Homo sapiens DEFA3, Neutrophil defensin 3 [P59666]

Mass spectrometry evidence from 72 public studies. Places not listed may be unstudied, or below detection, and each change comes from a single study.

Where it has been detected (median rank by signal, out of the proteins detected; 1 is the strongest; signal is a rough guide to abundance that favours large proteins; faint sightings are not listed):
dental plaque (microbial community with Homo sapiens)  #1 of 2500 (1 study)
intervertebral disc (Homo sapiens with Mycobacterium tuberculosis)  #1 of 1400 (1 study)
rectal cancer  #13 of 4000 (1 study)
municipal wastewater influent (microbial community with Homo sapiens)  #34 of 9000 (1 study)
distal colon  #27 of 1600 (1 study)
intervertebral disc  #27 of 1400 (1 study)
dental calculus (microbial community with Homo sapiens)  #9 of 78 (5 studies, 6 to 20)
dental calculus  #9 of 40 (3 studies, 5 to 19)
proximal colon  #58 of 1600 (1 study)
feces (microbial community with Homo sapiens)  #62 of 500 (4 studies, 10 to 330)
wound fluid  #87 of 750 (1 study)
endometrium  #240 of 4000 (1 study)
sputum  #120 of 960 (3 studies, 120 to 130)
thyroid  #190 of 2000 (2 studies, 150 to 230)
lymph node  #230 of 2000 (1 study)
cervix  #110 of 460 (1 study)
uterine fluid  #270 of 2400 (1 study)
nasal mucosa  #380 of 4000 (1 study)
peripheral blood leukemia cells  #460 of 5600 (1 study)
anus  #320 of 2600 (1 study)
bronchoalveolar lavage fluid  #380 of 3300 (2 studies, 350 to 400)
colon submucosa/wall  #360 of 3000 (1 study)
ovarian tumor  #570 of 7300 (1 study)
ovary  #320 of 2300 (1 study)
appendix  #300 of 2000 (1 study)
AML blasts  #530 of 5000 (1 study)
acute myeloid leukemia cells  #580 of 4300 (1 study)
CD34+ hematopoietic stem/progenitor cells  #780 of 7000 (1 study)
entorhinal cortex  #710 of 4800 (1 study)
tonsil  #480 of 2200 (1 study)
placenta  #550 of 2500 (1 study)
seminal vesicle  #470 of 1800 (1 study)
sural nerve  #370 of 920 (1 study)
neutrophils  #700 of 2900 (2 studies, 7 to 1400)
terminal ileum  #510 of 1500 (1 study)
bone marrow plasma cells  #740 of 2800 (1 study)
cerebrospinal fluid  #570 of 1300 (2 studies, 340 to 810)
blood neutrophils  #1000 of 4000 (6 studies, 1 to 2800)
adrenal gland  #1100 of 3600 (1 study)
medulloblastoma  #1600 of 7200 (1 study)
CD34+ bone marrow cells  #1300 of 4100 (1 study)
ascending colon  #960 of 2300 (1 study)
tubulointerstitium  #740 of 1300 (1 study)
glomerulus  #910 of 1900 (1 study)
white matter  #1800 of 6900 (1 study)
temporal lobe  #1600 of 3800 (1 study)
interventricular septum  #2000 of 5400 (1 study)
occipital cortex  #1700 of 3800 (1 study)
parietal cortex  #1800 of 3700 (1 study)
right atrium  #2300 of 5200 (1 study)
colon  #2200 of 4600 (2 studies, 840 to 3500)
head and neck squamous cell carcinoma tumor  #3200 of 9200 (1 study)
esophagus  #2700 of 6000 (1 study)
craniopharyngioma  #2200 of 3600 (1 study)
peripheral blood AML blasts  #2700 of 5500 (1 study)

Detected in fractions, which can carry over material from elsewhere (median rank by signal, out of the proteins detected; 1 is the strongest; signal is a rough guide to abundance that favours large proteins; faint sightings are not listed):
liver, RIPA-insoluble fraction  #15 of 1600 (1 study)
dental calculus, insoluble fraction (microbial community with Homo sapiens)  #10 of 290 (1 study)
liver, RIPA-soluble fraction  #56 of 2200 (1 study)
lung scaffold, decellularized extracellular matrix  #27 of 480 (1 study)
neutrophils, neutrophil extracellular traps  #49 of 400 (2 studies, 25 to 73)
placenta, extracellular matrix  #100 of 1100 (1 study)
appendix, lysosome-enriched fraction  #230 of 2100 (1 study)
urine, extracellular vesicles  #260 of 2800 (2 studies, 220 to 310)
lung, soluble fraction  #270 of 2300 (1 study)
saliva, extracellular vesicles  #240 of 1100 (1 study)

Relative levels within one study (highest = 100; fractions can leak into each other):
COG-LL-355h cells 100, COG-LL-317 cells 71, TALL-104 cells 37, KARPAS-45 cells 31, down to TMD5 cells 14
distal colon 100, proximal colon 25, terminal ileum 3

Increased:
ascending colon biopsies from pediatric patients | Crohn's disease affected area vs control | 38× (n=32)
ascending colon biopsies from pediatric patients | ulcerative colitis affected area vs control | 41× (n=30)
ascending colon biopsies from pediatric patients | Crohn's disease affected area vs non-affected area | 2.7× (n=32)
ascending colon biopsies from pediatric patients | ulcerative colitis affected area vs non-affected area | 8.7× (n=9)
colon tissue of patients with metastatic colorectal cancer | primary colorectal carcinoma vs normal adjacent mucosa | 10× (n=4)
RIPA-soluble protein fraction of human liver tissue | severe alcohol-related hepatitis vs healthy liver | 3× (n=11)
RIPA-soluble protein fraction of human liver tissue | severe alcohol-related hepatitis vs alcohol-related cirrhosis | 4.7× (n=12)
RIPA-insoluble protein fraction of human liver tissue | severe alcohol-related hepatitis vs healthy liver | 3.6× (n=11)
RIPA-insoluble protein fraction of human liver tissue | severe alcohol-related hepatitis vs alcohol-related cirrhosis | 5.2× (n=11)
urine of adult people | CKD stage 5 vs CKD stage 1 | 5.6× (n=9)

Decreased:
human HL-60 clone 15 cells | sodium butyrate (0.5 mM, 5 days) vs undifferentiated | 2.6× (n=4)
human HL-60 clone 15 cells | sodium butyrate plus IL-5 (5 days) vs undifferentiated | 4.2× (n=4)
neutrophil extracellular traps released by human blood neutrophils | PAR2 agonist AC 264613 (100 µM, 3 h) vs untreated | 7.7× (n=3)